== Mouse serum metabolites after four weeks of high-dose carbon tetrachloride ==

Mice were given intraperitoneal injections of 10% carbon tetrachloride (CCl4) in olive oil three times a week for four weeks, and were compared with mice given olive oil only. Serum was taken 24 hours after the final injection. CCl4 is bioactivated in the liver to radicals that cause hepatocyte necrosis, and repeated doses produce chronic injury and fibrosis.

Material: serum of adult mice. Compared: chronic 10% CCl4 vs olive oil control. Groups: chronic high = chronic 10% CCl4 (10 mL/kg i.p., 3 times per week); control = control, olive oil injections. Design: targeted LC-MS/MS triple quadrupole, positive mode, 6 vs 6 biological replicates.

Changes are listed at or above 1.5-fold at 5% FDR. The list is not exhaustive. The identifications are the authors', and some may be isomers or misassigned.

Of 76 compounds tested, 18 were higher and 16 lower in “chronic high” than in “control”.

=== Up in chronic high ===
Molecule	Fold	Same direction in	q
Tryptamine	130x	6/6	3e-09
Glutamic acid	5x	6/6	3e-05
Kynurenine	3.9x	6/6	3e-06
Indolepyruvic acid	3.6x	6/6	1e-05
Ornithine	3.4x	6/6	9e-06
Taurolithocholic acid	2.8x	6/6	0.003
Betaine	2.7x	6/6	0.0003
Indole-3-propionic acid	2.6x	6/6	0.003
trans-4-Hydroxyproline	2.4x	6/6	0.0003
Indole-3-acetic acid	2.4x	6/6	0.0003
Isoleucine	2.3x	6/6	0.0004
Normetanephrine	2.3x	6/6	3e-06
Leucine	2.2x	6/6	0.0009
Hippuric acid	2.2x	5/6	0.03
Phenylalanine	2x	6/6	0.0007
Aminoadipic acid	2x	6/6	0.0002
Tryptophan	1.8x	6/6	0.0001
Threonine	1.5x	6/6	0.0006

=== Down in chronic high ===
Name	Fold	Same direction in	q
Hypoxanthine	51x	6/6	1e-08
beta-Sitosterol	12x	6/6	3e-06
Inosine	5.2x	6/6	0.0002
Arginine	3.5x	6/6	1e-05
Adenosine	3.1x	6/6	0.04
Cytidine	3x	6/6	4e-05
Stearic acid	3x	6/6	4e-05
Taurine	2.3x	6/6	1e-05
Uracil	2.2x	6/6	0.0002
Trimethylamine N-oxide	2.1x	6/6	0.0009
Cysteic acid	1.9x	6/6	0.0001
5-Methylcytidine	1.6x	6/6	0.0003
CAR 2:0	1.6x	6/6	0.0009
Creatinine	1.5x	6/6	0.003
Pipecolic acid	1.5x	6/6	0.006
Glutamine	1.5x	6/6	0.01

The tryptophan–kynurenine and indole pathways rise together: kynurenine, indolepyruvic acid, indole-3-acetic and indole-3-propionic acid. Glutamate and ornithine increase while arginine, hypoxanthine and inosine decrease. The plant sterol beta-sitosterol, which comes from the diet and vehicle, falls markedly.